**nxf-1, Nuclear RNA export factor 1, Caenorhabditis elegans [Q9XVS7]**

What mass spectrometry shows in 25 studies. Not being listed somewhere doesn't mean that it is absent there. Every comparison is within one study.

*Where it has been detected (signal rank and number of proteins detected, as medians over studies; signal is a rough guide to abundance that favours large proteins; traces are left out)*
gonad | rank 720 of 2500 (1 study)
embryo | rank 790 of 1900 (1 study)
whole animal | rank 1300 of 4700 (4 studies, 1200 to 2100)
whole organism | rank 1600 of 4500 (5 studies, 1100 to 2000)
whole body | rank 1900 of 5200 (6 studies, 1200 to 2100)
L4 larva | rank 2100 of 6000 (1 study)
larva | rank 1700 of 3300 (1 study)
young adult | rank 2300 of 5200 (2 studies, 1800 to 2800)
gravid adult | rank 1900 of 3400 (1 study)
dauer larva | rank 2100 of 3100 (1 study)

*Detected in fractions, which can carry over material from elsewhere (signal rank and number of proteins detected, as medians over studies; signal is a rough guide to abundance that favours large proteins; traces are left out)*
L4 larva, mitochondria | rank 1300 of 5900 (1 study)
whole animal, insoluble fraction | rank 1100 of 3900 (1 study)

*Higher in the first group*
UV-B (60 mJ/cm2, 6 h) vs mock treatment [whole L1 larvae of Caenorhabditis elegans lin-52(n771) mutants]: 1.5x (n=5)
day 6 vs day 0, wild type [insoluble protein aggregates from Caenorhabditis elegans]: 1.6x (n=3)
added Hsp16.2 vs no added chaperone [insoluble fraction of lysate from non-synchronized hsp-17 deletion Caenorhabditis elegans heated at 37 °C]: 1.9x (n=4)

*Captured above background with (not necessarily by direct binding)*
TurboID::NPP-14 pull-down vs TurboID::PIE-1 3'UTR control [TurboID proximity-labelling pull-downs from adult Caenorhabditis elegans]: 16x (n=3)
UV-crosslinked vs non-crosslinked oligo(dT) capture, wild type [oligo(dT) pull-downs from young adult wild-type Caenorhabditis elegans worms]: 150x (n=2)
UV-crosslinked vs non-crosslinked oligo(dT) capture, vhl-1(ok161) mutant [oligo(dT) pull-downs from young adult vhl-1(ok161) mutant Caenorhabditis elegans worms]: 19x (n=2)

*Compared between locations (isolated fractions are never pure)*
gonad vs intestine, single-worm tissue [Caenorhabditis elegans]: 20x higher (n=6)
gonad vs intestine, tissue pooled from five worms [Caenorhabditis elegans]: 4.2x higher (n=4)